# BT_3782, Glycoside hydrolase family 73, Bacteroides thetaiotaomicron

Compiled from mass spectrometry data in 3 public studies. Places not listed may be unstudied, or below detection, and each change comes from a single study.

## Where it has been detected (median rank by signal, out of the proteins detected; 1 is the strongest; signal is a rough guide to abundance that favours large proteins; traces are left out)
- cultured cells: rank 780 of 2200 (1 study)

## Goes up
- rokA (glucokinase) deletion vs wild type, in whole cells of Bacteroides thetaiotaomicron VPI-5482: 1.6-fold (n=5)
- rokA deletion in ppGpp0 background vs ppGpp0 alone, in whole cells of Bacteroides thetaiotaomicron VPI-5482: 2-fold (n=6)

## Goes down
- egg-white protein vs yeast protein as sole carbon source, in Bacteroides thetaiotaomicron VPI-5482 cultures in minimal medium: 8.5-fold (n=4)
- glucose-6-phosphate dehydrogenase (BT1221) deletion vs wild type, in outer membrane vesicles from cultures of Bacteroides thetaiotaomicron VPI-5482: 2.2-fold (n=5)